**Protein content of mouse pancreatic ductal adenocarcinoma cells with and without SMPD1, with or without KRAS inhibition (rows 1–338 of 7101)**

Cultured mouse pancreatic ductal adenocarcinoma cells were lysed whole and their proteins measured by data-independent mass spectrometry, pooling cells with or without the acid sphingomyelinase gene SMPD1 and with or without a KRAS inhibitor. Acid sphingomyelinase converts sphingomyelin to ceramide at membranes, and losing it has been reported to weaken how oncogenic KRAS G12D associates with the plasma membrane. Pancreatic cancers are driven largely by mutant KRAS, so the cells model how sphingolipid metabolism and KRAS signalling interact.

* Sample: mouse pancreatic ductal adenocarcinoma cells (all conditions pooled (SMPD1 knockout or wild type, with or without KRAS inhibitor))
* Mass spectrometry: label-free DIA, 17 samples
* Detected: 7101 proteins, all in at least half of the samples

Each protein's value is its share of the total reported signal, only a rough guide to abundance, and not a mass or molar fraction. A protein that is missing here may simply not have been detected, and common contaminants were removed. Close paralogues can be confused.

symbol,protein,amount (ppm)
H2ax,Histone H2AX,37000
S100a6,Protein S100-A6,31000
Actb,"Isoform of P60710, Actin, beta",26000
H2bc14,Histone H2B type 1-M,16000
H4c1,Histone H4,14000
Eef1a1,Elongation factor 1-alpha 1,12000
Gapdh,"Isoform of P16858, Glyceraldehyde-3-phosphate dehydrogenase",12000
H3c1,Histone H3.1,10000
S100a11,Protein S100-A11,9600
Tmsb4x,Thymosin beta-4,9100
Krt18,"Keratin, type I cytoskeletal 18",8800
Ahnak,AHNAK nucleoprotein (desmoyokin),8600
Rps27a,Ubiquitin-ribosomal protein eS31 fusion protein,8500
Vim,Vimentin,8300
Ppia,Peptidyl-prolyl cis-trans isomerase A,7900
Krt8,"Keratin, type II cytoskeletal 8",7800
Tmsb10,Thymosin beta-10,7700
H1-2,Histone H1.2,7700
Anxa2,Annexin A2,5700
H1-5,Histone H1.5,5700
Ywhae,14-3-3 protein epsilon,5700
Tpm1,"Isoform of P58771, Tropomyosin 1, alpha",5600
Hnrnpa3,Heterogeneous nuclear ribonucleoprotein A3,5600
Hnrnpa2b1,Heterogeneous nuclear ribonucleoproteins A2/B1,5200
Pkm,Pyruvate kinase PKM,5200
Anxa5,Annexin A5,4900
Ywhaz,14-3-3 protein zeta/delta,4800
Npm1,Nucleophosmin,4500
Lgals1,Galectin-1,4500
Krt19,"Keratin, type I cytoskeletal 19",4200
Calm1/Calm2/Calm3,Calmodulin-1,4200
Mif,Macrophage migration inhibitory factor,4100
H1-4,Histone H1.4,4000
Hsp90ab1,Heat shock protein HSP 90-beta,3900
Rplp2,Large ribosomal subunit protein P2,3800
Trap1,"Heat shock protein 75 kDa, mitochondrial",3800
Hspa8,Heat shock cognate 71 kDa protein,3700
Hmgb1,High mobility group protein B1,3700
Nme1,Nucleoside diphosphate kinase A,3600
Hspe1,"10 kDa heat shock protein, mitochondrial",3600
Eno1,Alpha-enolase,3500
Hspa5,Endoplasmic reticulum chaperone BiP,3500
Hsp90b1,Endoplasmin,3200
Cfl1,Cofilin-1,3100
Tubb6,Tubulin beta-6 chain,3100
Tuba4a,Tubulin alpha-4A chain,3100
S100a10,Protein S100-A10,3100
Hnrnpab,Heterogeneous nuclear ribonucleoprotein A/B,3000
Sod1,Superoxide dismutase [Cu-Zn],3000
Dbi,Acyl-CoA-binding protein,2900
Rps20,Small ribosomal subunit protein uS10,2900
Krt7,"Keratin, type II cytoskeletal 7",2800
Pdia3,Protein disulfide-isomerase A3,2800
Lgals3,Galectin-3,2800
Aldoa,Fructose-bisphosphate aldolase A,2700
H2bc3,Histone H2B type 1-B,2700
Pfn1,Profilin-1,2700
Txn,Thioredoxin,2600
Eif5a,"Isoform of P63242, Eukaryotic translation initiation factor 5A",2600
Cd63,CD63 antigen,2500
Pgk1,Phosphoglycerate kinase 1,2400
Anxa3,Annexin A3,2400
Sumo2,Small ubiquitin-related modifier 2,2400
Prdx1,Peroxiredoxin-1,2400
H2ac4/H2ac6/H2ac7/…,Histone H2A type 1-B,2300
Hspd1,"60 kDa heat shock protein, mitochondrial",2300
Tubb5,Tubulin beta-5 chain,2300
Tuba1c,Tubulin alpha-1C chain,2300
Psap,"Isoform of Q61207, Prosaposin",2300
Atp5f1b,"ATP synthase F(1) complex catalytic subunit beta, mitochondrial",2200
Myl6b,Myosin light chain 6B,2200
Eef2,Elongation factor 2,2200
Tpi1,Triosephosphate isomerase,2100
Ldha,L-lactate dehydrogenase A chain,2100
Ywhaq,14-3-3 protein theta,2100
Rps19,Small ribosomal subunit protein eS19,2100
Ptma,Prothymosin alpha,2000
Tagln2,Transgelin-2,2000
S100a4,"Isoform of P07091, S100 calcium binding protein A4",2000
Hnrnpd,Heterogeneous nuclear ribonucleoprotein D0,2000
Anxa4,Annexin A4,2000
Tspan8,Tetraspanin-8,2000
Ugdh,UDP-glucose 6-dehydrogenase,1900
Banf1,Barrier-to-autointegration factor,1900
Eef1d,Elongation factor 1-delta,1900
Calr,Calreticulin,1900
Rps12,Small ribosomal subunit protein eS12,1900
Ncl,Nucleolin,1800
Tpm3,"Isoform of P21107, Tropomyosin 3, gamma",1800
Hnrnpk,"Isoform of P61979, Heterogeneous nuclear ribonucleoprotein K",1800
Actbl2,Beta-actin-like protein 2,1800
Rps25,Small ribosomal subunit protein eS25,1800
Gm20390,"Gm20390 readthrough, Nucleoside diphosphate kinase",1800
P4hb,Protein disulfide-isomerase,1800
H2az1/H2az2,Histone H2A.Z,1800
Fkbp1a,Peptidyl-prolyl cis-trans isomerase FKBP1A,1800
Lmna,Prelamin-A/C,1700
Myl6,Myosin light polypeptide 6,1700
Pebp1,Phosphatidylethanolamine-binding protein 1,1700
Set,Protein SET,1700
Anxa6,"Isoform of P14824, Annexin",1700
Hint1,Adenosine 5'-monophosphoramidase HINT1,1700
Hmga1,High mobility group protein HMG-I/HMG-Y,1700
Rps28,Small ribosomal subunit protein eS28,1700
Hnrnpf,Heterogeneous nuclear ribonucleoprotein F,1600
Cyb5a,Cytochrome b5,1600
Numa1,Nuclear mitotic apparatus protein 1,1500
Gsto1,Glutathione S-transferase omega-1,1500
Tpt1,Translationally-controlled tumor protein,1400
S100a1,"Isoform of P56565, Protein S100",1400
Cycs,"Cytochrome c, somatic",1400
Canx,Calnexin,1400
Lasp1,LIM and SH3 domain protein 1,1400
Rhoa,Transforming protein RhoA,1400
Hsp90aa1,Heat shock protein HSP 90-alpha,1400
Hmgb2,High mobility group protein B2,1400
Ahnak2,AHNAK nucleoprotein 2,1400
Rpl12,Large ribosomal subunit protein uL11,1400
Ezr,Ezrin,1400
Serbp1,SERPINE1 mRNA-binding protein 1,1400
Rpl13,Large ribosomal subunit protein eL13,1300
Taf15,"TAF15 RNA polymerase II, TATA box binding protein (TBP)-associated factor",1300
Rps21,Small ribosomal subunit protein eS21,1300
Pgam1,Phosphoglycerate mutase 1,1300
Alyref,THO complex subunit 4,1300
Calu,Calumenin,1300
Atp5a1,"Isoform of Q03265, ATP synthase subunit alpha",1300
Eef1b,Elongation factor 1-beta,1300
H6pd,GDH/6PGL endoplasmic bifunctional protein,1300
Erh,Enhancer of rudimentary homolog,1300
Rpsa,Small ribosomal subunit protein uS2,1200
Tmpo,"Lamina-associated polypeptide 2, isoforms alpha/zeta",1200
Cstb,Cystatin-B,1200
Ptges3,Prostaglandin E synthase 3,1200
Crip1,Cysteine-rich protein 1,1200
Srsf7,Serine/arginine-rich splicing factor 7,1200
Atp5pd,"ATP synthase peripheral stalk subunit d, mitochondrial",1200
Rps4x,Small ribosomal subunit protein eS4,1100
Hnrnpa1,"Isoform of P49312, Heterogeneous nuclear ribonucleoprotein A1",1100
Myl12a,"Isoform of Q3THE2, Myosin, light chain 12A, regulatory, non-sarcomeric",1100
Fau,Ubiquitin-like FUBI-ribosomal protein eS30 fusion protein,1100
Stmn1,Stathmin,1100
Rps9,Small ribosomal subunit protein uS4,1100
Rplp1,Large ribosomal subunit protein P1,1100
C1qbp,"Isoform of O35658, Complement component 1 Q subcomponent-binding protein, mitochondrial",1100
Creld2,Protein disulfide isomerase Creld2,1100
Prdx2,Peroxiredoxin-2,1000
Ran,GTP-binding nuclear protein Ran,1000
Timm44,Mitochondrial import inner membrane translocase subunit TIM44,1000
Hnrnpu,Heterogeneous nuclear ribonucleoprotein U,1000
Arhgdia,Rho GDP-dissociation inhibitor 1,990
S100a13,Protein S100-A13,980
Flnc,Filamin-C,980
Srsf1,Serine/arginine-rich splicing factor 1,970
Rps5,Small ribosomal subunit protein uS7,960
Rpl18,Large ribosomal subunit protein eL18,960
Rps2,Small ribosomal subunit protein uS5,950
Rps14,Small ribosomal subunit protein uS11,940
Hnrnpl,"Isoform of Q8R081, Heterogeneous nuclear ribonucleoprotein L",940
Rpl31,Large ribosomal subunit protein eL31,940
Rps3,Small ribosomal subunit protein uS3,940
Tubb4b,Tubulin beta-4B chain,930
Stip1,Stress-induced-phosphoprotein 1,920
Rpl4,Large ribosomal subunit protein uL4,920
Phgdh,D-3-phosphoglycerate dehydrogenase,920
Srsf2,Serine/arginine-rich splicing factor 2,920
Rtn3,Reticulon-3,920
Rpl22,Large ribosomal subunit protein eL22,910
Myh9,Myosin-9,910
Rpl10a,"Isoform of P53026, Ribosomal protein",910
Eno3,Beta-enolase,900
Lrrc59,Leucine-rich repeat-containing protein 59,900
Rps15a,Small ribosomal subunit protein uS8,900
Pdia6,"Isoform of Q922R8, Protein disulfide-isomerase A6",890
Rpl7a,Large ribosomal subunit protein eL8,890
Ybx1,Y-box-binding protein 1,880
Eif4a1,Eukaryotic initiation factor 4A-I,880
Dstn,Destrin,870
Tpm4,Tropomyosin alpha-4 chain,870
Bsg,Basigin,860
Rpl18a,Large ribosomal subunit protein eL20,860
Srsf3,Serine/arginine-rich splicing factor 3,850
Flna,"Isoform of Q8BTM8, Filamin, alpha",850
Nap1l1,Nucleosome assembly protein 1-like 1,850
Rpl26,Large ribosomal subunit protein uL24,850
Rps11,Small ribosomal subunit protein uS17,840
Rpl7,Large ribosomal subunit protein uL30,840
Capg,"Isoform of P24452, capping protein (Actin filament), Gelsolin-like",840
Slc25a4,ADP/ATP translocase 1,840
Mdh2,"Malate dehydrogenase, mitochondrial",840
Eef1g,Elongation factor 1-gamma,830
Fdps,Farnesyl pyrophosphate synthase,830
Tjp2,Tight junction protein 2,830
Rps13,Small ribosomal subunit protein uS15,820
Gsta4,Glutathione S-transferase A4,820
Hdgf,Hepatoma-derived growth factor,800
Fus,RNA-binding protein FUS,800
Hspa9,"Stress-70 protein, mitochondrial",800
Rps18,Small ribosomal subunit protein uS13,790
Rpl8,Large ribosomal subunit protein uL2,780
Anxa1,Annexin A1,780
Ftl1,"Isoform of P29391, Ferritin",780
Lamp2,Lysosome-associated membrane glycoprotein 2,780
Pcbp1,Poly(rC)-binding protein 1,770
Nap1l4,Nucleosome assembly protein 1-like 4,770
Rps3a,Small ribosomal subunit protein eS1,760
Gnas,Guanine nucleotide-binding protein G(s) subunit alpha isoforms short,760
Rpl27a,Large ribosomal subunit protein uL15,760
Rtn4,Reticulon-4,750
Atp5mc2,"ATP synthase F(0) complex subunit C2, mitochondrial",750
Rab10,Ras-related protein Rab-10,750
Ube2v2,Ubiquitin-conjugating enzyme E2 variant 2,740
Rpl11,Large ribosomal subunit protein uL5,730
Rps17,Small ribosomal subunit protein eS17,720
Rps16,Small ribosomal subunit protein uS9,720
Anxa13,Annexin A13,710
Aldh2,"Aldehyde dehydrogenase, mitochondrial",710
Rpl23a,Large ribosomal subunit protein uL23,710
Actn4,Alpha-actinin-4,700
Vapa,Vesicle-associated membrane protein-associated protein A,700
Mybbp1a,Myb-binding protein 1A,700
St13,Hsc70-interacting protein,700
Rpl3,Large ribosomal subunit protein uL3,700
Tkt,Transketolase,690
Atp1a1,Sodium/potassium-transporting ATPase subunit alpha-1,690
Idh1,Isocitrate dehydrogenase [NADP] cytoplasmic,690
Rpl19,Large ribosomal subunit protein eL19,680
Rplp0,Large ribosomal subunit protein uL10,680
Jpt1,Jupiter microtubule associated homolog 1,670
Rpl17,Large ribosomal subunit protein uL22,670
Rps8,Small ribosomal subunit protein eS8,670
Rab11b,Ras-related protein Rab-11B,670
Cox5a,"Cytochrome c oxidase subunit 5A, mitochondrial",670
Atp5if1,"ATPase inhibitor, mitochondrial",660
Ssr1,Translocon-associated protein subunit alpha,660
Cbx3,Chromobox protein homolog 3,660
Ube2n,Ubiquitin-conjugating enzyme E2 N,660
Rpl15,Large ribosomal subunit protein eL15,660
Flnb,Filamin-B,650
Eif4b,Eukaryotic translation initiation factor 4B,650
Pcna,Proliferating cell nuclear antigen,640
Phb1,Prohibitin 1,640
Eif5b,Eukaryotic translation initiation factor 5B,640
Atp5f1d,"ATP synthase F(1) complex subunit delta, mitochondrial",630
Rpl14,Large ribosomal subunit protein eL14,630
Clu,Clusterin,630
Pabpc4,Polyadenylate-binding protein,630
Rpl6,Large ribosomal subunit protein eL6,630
G3bp1,Ras GTPase-activating protein-binding protein 1,630
Anp32a,Acidic leucine-rich nuclear phosphoprotein 32 family member A,630
Atp5pf,"ATP synthase peripheral stalk subunit F6, mitochondrial",620
Ube2l3,Ubiquitin-conjugating enzyme E2 L3,620
Rpl27,Large ribosomal subunit protein eL27,610
Nup62,Nuclear pore glycoprotein p62,610
Rab7a,Ras-related protein Rab-7a,610
Nherf1,Na(+)/H(+) exchange regulatory cofactor NHE-RF1,610
Rps6,Small ribosomal subunit protein eS6,610
Prdx6,"Isoform of O08709, Peroxiredoxin-6",610
Rps10,Small ribosomal subunit protein eS10,610
Park7,Parkinson disease protein 7 homolog,600
Rpl35,Large ribosomal subunit protein uL29,590
Vdac1,Non-selective voltage-gated ion channel VDAC1,590
Cdc42,Cell division control protein 42 homolog,590
Mrpl12,Large ribosomal subunit protein bL12m,580
Cox6b1,Cytochrome c oxidase subunit 6B1,580
Ywhag,14-3-3 protein gamma,580
Vcp,Transitional endoplasmic reticulum ATPase,580
Cox5b,"Cytochrome c oxidase subunit 5B, mitochondrial",570
Rpl23,Large ribosomal subunit protein uL14,570
Cltc,Clathrin heavy chain 1,570
Rab33b,Ras-related protein Rab-33B,570
Cyb5b,Cytochrome b5 type B,570
Clic1,Chloride intracellular channel protein 1,570
Actn1,Alpha-actinin-1,570
Slc25a3,Solute carrier family 25 member 3,560
Btf3,Transcription factor BTF3,560
Tm4sf4,"Isoform of Q91XD3, Transmembrane 4 superfamily member 4",550
Ddx5,Probable ATP-dependent RNA helicase DDX5,550
Scpep1,Retinoid-inducible serine carboxypeptidase,550
Try10,Trypsin 10,540
Rps24,Small ribosomal subunit protein eS24,540
Prkcsh,Glucosidase 2 subunit beta,540
Ranbp1,Ran-specific GTPase-activating protein,540
Rps7,Small ribosomal subunit protein eS7,530
Rack1,Small ribosomal subunit protein RACK1,530
Vamp8,"Isoform of O70404, Vesicle-associated membrane protein 8",530
Rpl9,Large ribosomal subunit protein uL6,530
Timm13,Mitochondrial import inner membrane translocase subunit Tim13,530
Cs,"Citrate synthase, mitochondrial",530
Eloc,Elongin-C,520
Clta,"Isoform of O08585, Clathrin light chain",520
Arpc5,Actin-related protein 2/3 complex subunit 5,520
Rbm3,RNA-binding protein 3,520
Serpinb6,Serpin B6,520
Atox1,Copper transport protein ATOX1,520
Rpl38,Large ribosomal subunit protein eL38,510
Ppil1,Peptidyl-prolyl cis-trans isomerase-like 1,510
Slc25a5,ADP/ATP translocase 2,510
Atp5po,"ATP synthase peripheral stalk subunit OSCP, mitochondrial",510
Arf5,ADP-ribosylation factor 5,510
Gpi,Glucose-6-phosphate isomerase,510
Pa2g4,Proliferation-associated protein 2G4,510
Ndrg1,Protein NDRG1,510
Ppib,Peptidyl-prolyl cis-trans isomerase B,500
Shmt2,"Serine hydroxymethyltransferase, mitochondrial",500
Khsrp,Far upstream element-binding protein 2,500
Rap1b,Ras-related protein Rap-1b,500
Snrpg,Small nuclear ribonucleoprotein G,490
Mtco2,Cytochrome c oxidase subunit 2,490
Snu13,NHP2-like protein 1,490
Ywhah,14-3-3 protein eta,490
Hnrnph1,Heterogeneous nuclear ribonucleoprotein H,490
Idh2,"Isocitrate dehydrogenase [NADP], mitochondrial",490
Npc2,NPC intracellular cholesterol transporter 2,490
Hnrnpa0,Heterogeneous nuclear ribonucleoprotein A0,490
Fasn,Fatty acid synthase,480
Plscr1,Phospholipid scramblase 1,480
Rpn1,Dolichyl-diphosphooligosaccharide--protein glycosyltransferase subunit 1,480
Rpl32,Large ribosomal subunit protein eL32,480
Hmga2,"Isoform of P52927, High mobility group AT-hook 2",470
Rpl10,Large ribosomal subunit protein uL16,470
Rps27,Small ribosomal subunit protein eS27,470
Srsf5,Serine/arginine-rich splicing factor 5,470
Cct8,T-complex protein 1 subunit theta,470
Rpl24,Large ribosomal subunit protein eL24,460
Itgb1,Integrin beta-1,460
Rpl35a,Large ribosomal subunit protein eL33,460
Rpl36a,Large ribosomal subunit protein eL42,460
Ubxn4,"Isoform of Q8VCH8, UBX domain protein 4",460
Pcbp2,Poly(rC)-binding protein 2,460
H1-0,Histone H1.0,450
Acp1,Low molecular weight phosphotyrosine protein phosphatase,450
Itpr2,"Inositol 1,4,5-trisphosphate-gated calcium channel ITPR2",450
Timm8a1,Mitochondrial import inner membrane translocase subunit Tim8 A,450
Cox7c,"Cytochrome c oxidase subunit 7C, mitochondrial",450
Gnb1,Guanine nucleotide-binding protein G(I)/G(S)/G(T) subunit beta-1,450
Abcf1,ATP-binding cassette sub-family F member 1,450
Ube2i,SUMO-conjugating enzyme UBC9,450

Histones, actin, glyceraldehyde-3-phosphate dehydrogenase and elongation factor 1-alpha lead the list, as expected for a whole-cell lysate. Keratins 8, 18 and 19 mark the ductal epithelial origin of the cells, while vimentin, S100 proteins and annexins are also prominent, consistent with a partly mesenchymal cancer line.